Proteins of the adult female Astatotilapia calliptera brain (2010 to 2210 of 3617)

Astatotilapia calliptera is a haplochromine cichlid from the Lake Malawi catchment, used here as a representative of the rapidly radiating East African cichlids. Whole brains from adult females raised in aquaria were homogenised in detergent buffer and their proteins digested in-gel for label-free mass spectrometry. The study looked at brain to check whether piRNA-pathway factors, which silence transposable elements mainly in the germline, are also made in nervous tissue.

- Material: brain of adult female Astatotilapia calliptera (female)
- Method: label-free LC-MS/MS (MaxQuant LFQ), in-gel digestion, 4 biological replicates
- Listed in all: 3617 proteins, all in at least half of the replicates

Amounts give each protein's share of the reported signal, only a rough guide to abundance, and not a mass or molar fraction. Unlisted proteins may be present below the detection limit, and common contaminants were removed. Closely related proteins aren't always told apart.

| rank | id | protein | share (ppm) | found in |
| --- | --- | --- | --- | --- |
| 2010 | abi1b | abl-interactor 1b | 34 | 4/4 |
| 2011 | rpl19 | 60S ribosomal protein L19 | 34 | 4/4 |
| 2012 | rheb | Ras homolog, mTORC1 binding | 34 | 4/4 |
| 2013 | cadm2b | cell adhesion molecule 2 | 34 | 4/4 |
| 2014 | purbb | transcriptional activator prot | 34 | 4/4 |
| 2015 | elmo2 | engulfment and cell motility 2 | 34 | 4/4 |
| 2016 | anxa3b | annexin A3-like | 34 | 4/4 |
| 2017 | tnnc2 | troponin C, skeletal muscle-l | 34 | 3/4 |
| 2018 | NCSTN | nicastrin | 34 | 4/4 |
| 2019 | cyfip1 | cytoplasmic FMR1 interacting | 34 | 4/4 |
| 2020 | rpl3 | 60S ribosomal protein L3 | 34 | 4/4 |
| 2021 | ENSACLP00000017771.1 | tubulin alpha-1C chain-like | 34 | 4/4 |
| 2022 | zc2hc1a | zinc finger C2HC-type contain | 34 | 4/4 |
| 2023 | thumpd3 | THUMP domain containing 3 | 34 | 4/4 |
| 2024 | nat16 | N-acetyltransferase 16 (putative | 34 | 4/4 |
| 2025 | si:dkey-167k11.5 | coiled-coil domain c | 34 | 4/4 |
| 2026 | SV2C | synaptic vesicle glycoprotein 2C | 34 | 4/4 |
| 2027 | phpt1 | 14 kDa phosphohistidine phospha | 34 | 4/4 |
| 2028 | ubap2l | ubiquitin associated protein | 34 | 4/4 |
| 2029 | uqcc2 | ubiquinol-cytochrome-c reductas | 34 | 4/4 |
| 2030 | atox1 | antioxidant 1 copper chaperone | 34 | 4/4 |
| 2031 | ahsa1b | activator of 90 kDa heat shock | 34 | 4/4 |
| 2032 | ENSACLP00000001080.1 |  | 34 | 4/4 |
| 2033 | ENSACLP00000016411.1 | cytochrome P450 2J2-like | 34 | 4/4 |
| 2034 | ufm1 | ubiquitin fold modifier 1 | 34 | 4/4 |
| 2035 | mlc1 | modulator of VRAC current 1 | 33 | 4/4 |
| 2036 | crym | crystallin mu | 33 | 4/4 |
| 2037 | aadat | aminoadipate aminotransferase | 33 | 4/4 |
| 2038 | gabarapb | GABA type A receptor-associa | 33 | 4/4 |
| 2039 | txn2 | thioredoxin 2 | 33 | 4/4 |
| 2040 | mecr | mitochondrial trans-2-enoyl-Co | 33 | 4/4 |
| 2041 | C20orf27 | chromosome 3 C20orf27 homolo | 33 | 4/4 |
| 2042 | sfxn5b | sideroflexin-5-like | 33 | 4/4 |
| 2043 | syncrip | synaptotagmin binding, cyto | 33 | 4/4 |
| 2044 | clybl | citrate lyase beta like | 33 | 4/4 |
| 2045 | nudt3b | nudix hydrolase 3 | 33 | 4/4 |
| 2046 | ENSACLP00000019577.1 |  | 33 | 4/4 |
| 2047 | vti1a | vesicle transport through inter | 33 | 4/4 |
| 2048 | gmds | GDP-mannose 4,6-dehydratase | 33 | 4/4 |
| 2049 | rab6ba | ras-related protein Rab-6B | 33 | 4/4 |
| 2050 | ENSACLP00000037839.1 | mannose-binding protein C-like | 33 | 4/4 |
| 2051 | prom1a | prominin-1-A-like | 33 | 4/4 |
| 2052 | afg3l2 | AFG3 like matrix AAA peptidase s | 33 | 4/4 |
| 2053 | syne1b | spectrin repeat containing, | 33 | 4/4 |
| 2054 | zgc:101765 | uncharacterized oxidoreduc | 33 | 3/4 |
| 2055 | ENSACLP00000016853.1 |  | 33 | 4/4 |
| 2056 | scamp1 | secretory carrier-associated | 33 | 3/4 |
| 2057 | cse1l | CSE1 chromosome segregation 1-l | 33 | 4/4 |
| 2058 | nt5c2b | 5-nucleotidase, cytosolic IIb | 32 | 4/4 |
| 2059 | si:ch211-183d21.1 | uncharacterized LOC | 32 | 4/4 |
| 2060 | supt5h | SPT5 homolog, DSIF elongation | 32 | 3/4 |
| 2061 | cltcl1 | clathrin heavy chain like 1 | 32 | 4/4 |
| 2062 | clstn1 | calsyntenin 1 | 32 | 4/4 |
| 2063 | sart3 | spliceosome associated factor | 32 | 4/4 |
| 2064 | nudt2 | nudix hydrolase 2 | 32 | 4/4 |
| 2065 | nit1 | nitrilase 1 | 32 | 4/4 |
| 2066 | hdhd2 | haloacid dehalogenase like hydr | 32 | 4/4 |
| 2067 | camk1b | calcium/calmodulin-dependent | 32 | 4/4 |
| 2068 | spcs3 | signal peptidase complex subun | 32 | 4/4 |
| 2069 | ENSACLP00000006929.1 | nascent polypeptide-associated complex subunit a | 32 | 4/4 |
| 2070 | MARK1 | serine/threonine-protein kinas | 32 | 4/4 |
| 2071 | ECHDC3 | enoyl-CoA hydratase domain co | 32 | 4/4 |
| 2072 | snx3 | sorting nexin 3 | 32 | 4/4 |
| 2073 | elavl4 | ELAV like RNA binding protein 4 | 32 | 4/4 |
| 2074 | cntnap3 | contactin-associated protein- | 32 | 4/4 |
| 2075 | ENSACLP00000013281.1 |  | 32 | 4/4 |
| 2076 | arhgef9b | Cdc42 guanine nucleotide exc | 32 | 4/4 |
| 2077 | elavl3 | ELAV like neuron-specific RNA | 32 | 4/4 |
| 2078 | lin7c | lin-7 homolog C, crumbs cell p | 32 | 4/4 |
| 2079 | atp8a2 | ATPase phospholipid transporti | 32 | 4/4 |
| 2080 | plcd3a | phospholipase C delta 3 | 32 | 4/4 |
| 2081 | ENSACLP00000032279.1 | reticulon-4-interacting protein 1 homolog, mito | 32 | 4/4 |
| 2082 | DCAF7 | DDB1 and CUL4 associated factor 7 | 32 | 4/4 |
| 2083 | dclk2b | serine/threonine-protein | 32 | 4/4 |
| 2084 | ppp6r2a | serine/threonine-protein phospha | 32 | 4/4 |
| 2085 | gria1a | glutamate ionotropic receptor | 32 | 4/4 |
| 2086 | mink1 | misshapen-like kinase 1 | 32 | 4/4 |
| 2087 | btf3l4 | transcription factor BTF3 homol | 32 | 4/4 |
| 2088 | RAD23B | RAD23 homolog B, nucleotide e | 32 | 4/4 |
| 2089 | ENSACLP00000010942.1 | G protein subunit alpha L | 32 | 4/4 |
| 2090 | fntb | protein farnesyltransferase sub | 31 | 4/4 |
| 2091 | pnp6 | purine nucleoside phosphorylase- | 31 | 4/4 |
| 2092 | gprc5ba | G protein-coupled receptor c | 31 | 4/4 |
| 2093 | rbmx | RNA binding motif protein X-link | 31 | 4/4 |
| 2094 | TMX3 | thioredoxin related transmembran | 31 | 4/4 |
| 2095 | sco1 | protein SCO1 homolog, mitochondria | 31 | 4/4 |
| 2096 | si:dkeyp-27e10.3 | si:dkeyp-27e10.3 | 31 | 4/4 |
| 2097 | efr3bb | protein EFR3 homolog B | 31 | 4/4 |
| 2098 | cbx5 | chromobox 5 | 31 | 4/4 |
| 2099 | ATAD3A | ATPase family AAA domain conta | 31 | 4/4 |
| 2100 | csnk2a4 | casein kinase II subunit alph | 31 | 4/4 |
| 2101 | CRACD | capping protein inhibiting regu | 31 | 4/4 |
| 2102 | ENSACLP00000005724.1 | dehydrogenase/reductase SDR family member 11-lik | 31 | 3/4 |
| 2103 | eif2s2 | eukaryotic translation initi | 31 | 4/4 |
| 2104 | nmt1a | N-myristoyltransferase 1 | 31 | 4/4 |
| 2105 | ybx1 | Y-box binding protein 1 | 31 | 4/4 |
| 2106 | mydgf | myeloid derived growth factor | 31 | 3/4 |
| 2107 | psmd4b | 26S proteasome non-ATPase reg | 31 | 4/4 |
| 2108 | ssr4 | signal sequence receptor, delta | 31 | 4/4 |
| 2109 | exoc4 | exocyst complex component 4 | 31 | 4/4 |
| 2110 | wdr5 | WD repeat domain 5 | 31 | 3/4 |
| 2111 | rpl21 | ribosomal protein L21 | 31 | 4/4 |
| 2112 | mcee | methylmalonyl-CoA epimerase | 31 | 4/4 |
| 2113 | nptxrb | neuronal pentraxin receptor-li | 31 | 4/4 |
| 2114 | si:dkey-12e7.4 | C-factor-like | 31 | 4/4 |
| 2115 | ppm1ba | protein phosphatase, Mg2+/Mn2 | 31 | 4/4 |
| 2116 | tmem33 | transmembrane protein 33 | 31 | 4/4 |
| 2117 | igbp1 | immunoglobulin binding protein 1 | 31 | 4/4 |
| 2118 | arf5 | ADP-ribosylation factor 5-like | 31 | 4/4 |
| 2119 | rplp2 | 60S acidic ribosomal protein P2- | 31 | 4/4 |
| 2120 | cdv3 | carnitine deficiency-associated | 31 | 4/4 |
| 2121 | ENSACLP00000009000.1 | NADH:ubiquinone oxidoreductase subunit V3 | 31 | 4/4 |
| 2122 | hpcal1 | hippocalcin-like protein 1 | 31 | 2/4 |
| 2123 | naxd | NAD(P)HX dehydratase | 31 | 4/4 |
| 2124 | fus | FUS RNA binding protein | 31 | 4/4 |
| 2125 | cpsf6 | cleavage and polyadenylation s | 31 | 4/4 |
| 2126 | soul4 | heme-binding protein 1-like | 30 | 4/4 |
| 2127 | ssr1 | signal sequence receptor subunit | 30 | 4/4 |
| 2128 | rpl4 | ribosomal protein L4 | 30 | 2/4 |
| 2129 | DIRAS1 | GTP-binding protein Di-Ras1-l | 30 | 3/4 |
| 2130 | glg1a | golgi glycoprotein 1a | 30 | 4/4 |
| 2131 | ENSACLP00000018729.1 | alpha-2-macroglobulin-like | 30 | 4/4 |
| 2132 | nlgn2a | neuroligin 2 | 30 | 2/4 |
| 2133 | dnajc11b | DnaJ heat shock protein fami | 30 | 4/4 |
| 2134 | ttc9b | tetratricopeptide repeat doma | 30 | 4/4 |
| 2135 | ptp4a2a | protein tyrosine phosphatase t | 30 | 4/4 |
| 2136 | sf3b3 | splicing factor 3b, subunit 3 | 30 | 3/4 |
| 2137 | casp3a | caspase-3-like | 30 | 4/4 |
| 2138 | PPP1CC | protein phosphatase 1 catalytic | 30 | 4/4 |
| 2139 | necap2 | NECAP endocytosis associated 2 | 30 | 4/4 |
| 2140 | hnrnpl | heterogeneous nuclear ribonucle | 30 | 4/4 |
| 2141 | vps18 | VPS18 core subunit of CORVET an | 30 | 4/4 |
| 2142 | eif3g | eukaryotic translation initiat | 30 | 4/4 |
| 2143 | ENSACLP00000010684.1 | ras-related protein ralB-A-like | 30 | 4/4 |
| 2144 | ENSACLP00000011721.1 | calponin-2-like | 30 | 4/4 |
| 2145 | sec11a | SEC11 homolog A, signal pepti | 30 | 4/4 |
| 2146 | snrnp70 | small nuclear ribonucleoprote | 30 | 4/4 |
| 2147 | flii | FLII actin remodeling protein | 30 | 4/4 |
| 2148 | man2c1 | mannosidase alpha class 2C me | 30 | 4/4 |
| 2149 | LACTB2 | lactamase beta 2 | 30 | 4/4 |
| 2150 | RPS17 | 40S ribosomal protein S17 | 30 | 4/4 |
| 2151 | ENSACLP00000003820.1 |  | 30 | 4/4 |
| 2152 | ZADH2 | zinc binding alcohol dehydrog | 30 | 4/4 |
| 2153 | ENSACLP00000037414.1 | complement factor H-like | 30 | 4/4 |
| 2154 | lsm8 | LSM8 homolog, U6 small nuclear | 30 | 4/4 |
| 2155 | pecr | peroxisomal trans-2-enoyl-CoA | 30 | 4/4 |
| 2156 | adgrl3.1 | adhesion G protein-coupled r | 30 | 4/4 |
| 2157 | sgsm1b | small G protein signaling modu | 30 | 4/4 |
| 2158 | faah | fatty acid amide hydrolase | 30 | 4/4 |
| 2159 | ENSACLP00000004904.1 | probable ATP-dependent RNA helicase ddx6 | 30 | 4/4 |
| 2160 | sgtb | small glutamine-rich tetratricop | 29 | 4/4 |
| 2161 | necap1 | adaptin ear-binding coat-associ | 29 | 4/4 |
| 2162 | kcnj10a | potassium inwardly rectifying | 29 | 4/4 |
| 2163 | rbm8a | RNA binding motif protein 8A | 29 | 4/4 |
| 2164 | usp4 | ubiquitin specific peptidase 4 | 29 | 4/4 |
| 2165 | ADAM11 | disintegrin and metalloproteinas | 29 | 4/4 |
| 2166 | cnot1 | CCR4-NOT transcription complex | 29 | 4/4 |
| 2167 | iqsec1b | IQ motif and Sec7 domain Arf | 29 | 4/4 |
| 2168 | cadm1b | cell adhesion molecule 1-like | 29 | 4/4 |
| 2169 | prph | peripherin | 29 | 2/4 |
| 2170 | smc3 | structural maintenance of chromo | 29 | 4/4 |
| 2171 | ENSACLP00000013601.1 | calcium/calmodulin-dependent protein kinase type II | 29 | 3/4 |
| 2172 | serbp1a | SERPINE1 mRNA binding protein | 29 | 4/4 |
| 2173 | si:dkey-26c10.5 | C-type lectin domai | 29 | 4/4 |
| 2174 | ENSACLP00000029585.1 | cAMP-dependent protein kinase catalytic subunit | 29 | 4/4 |
| 2175 | flnca | filamin C, gamma a (actin bindi | 29 | 4/4 |
| 2176 | chid1 | chitinase domain containing 1 | 29 | 4/4 |
| 2177 | ENSACLP00000022073.1 |  | 29 | 3/4 |
| 2178 | si:ch211-234h8.7 | monocarboxylate tran | 29 | 4/4 |
| 2179 | plxna2 | plexin-A2-like | 29 | 4/4 |
| 2180 | gart | phosphoribosylglycinamide formy | 29 | 4/4 |
| 2181 | arfip2a | arfaptin-2-like | 29 | 4/4 |
| 2182 | ENSACLP00000007834.1 | tissue factor-like | 29 | 4/4 |
| 2183 | nup155 | nucleoporin 155 | 29 | 3/4 |
| 2184 | tpp1 | tripeptidyl peptidase 1 | 29 | 4/4 |
| 2185 | tars3 | threonine--tRNA ligase, cytopl | 29 | 4/4 |
| 2186 | ABR | ABR activator of RhoGEF and GTPa | 29 | 4/4 |
| 2187 | dera | deoxyribose-phosphate aldolase | 29 | 4/4 |
| 2188 | manf | mesencephalic astrocyte derived ne | 29 | 3/4 |
| 2189 | EPB41L3 | erythrocyte membrane protein ba | 29 | 4/4 |
| 2190 | ENSACLP00000040973.1 | olfactomedin 1b | 29 | 4/4 |
| 2191 | TMEM65 | transmembrane protein 65-like | 29 | 4/4 |
| 2192 | plxnb3 | plexin B3 | 29 | 3/4 |
| 2193 | ENSACLP00000018016.1 | complement factor D-like | 29 | 4/4 |
| 2194 | arrb2a | arrestin beta 2 | 28 | 4/4 |
| 2195 | UBE2O | ubiquitin conjugating enzyme E2 | 28 | 4/4 |
| 2196 | kdm1a | lysine demethylase 1A | 28 | 2/4 |
| 2197 | ENSACLP00000031709.1 |  | 28 | 3/4 |
| 2198 | nlgn2b | neuroligin-2-like | 28 | 4/4 |
| 2199 | ENSACLP00000028491.1 | guanine nucleotide-binding protein G(i) subunit | 28 | 4/4 |
| 2200 | mapk8ip3 | mitogen-activated protein ki | 28 | 3/4 |
| 2201 | caskb | peripheral plasma membrane pr | 28 | 4/4 |
| 2202 | anp32e | acidic (leucine-rich) nuclea | 28 | 3/4 |
| 2203 | ENSACLP00000013761.1 | uncharacterized LOC113022231 | 28 | 4/4 |
| 2204 | zmp:0000000735 | sterile alpha motif do | 28 | 2/4 |
| 2205 | sf3a2 | splicing factor 3a subunit 2 | 28 | 3/4 |
| 2206 | trmt112 | tRNA methyltransferase subuni | 28 | 4/4 |
| 2207 | tmed4 | transmembrane emp24 domain-con | 28 | 4/4 |
| 2208 | DNAJC13 | DnaJ heat shock protein fami | 28 | 4/4 |
| 2209 | rbb4l | histone-binding protein RBBP7 | 28 | 4/4 |
| 2210 | si:ch211-180a12.2 |  | 28 | 4/4 |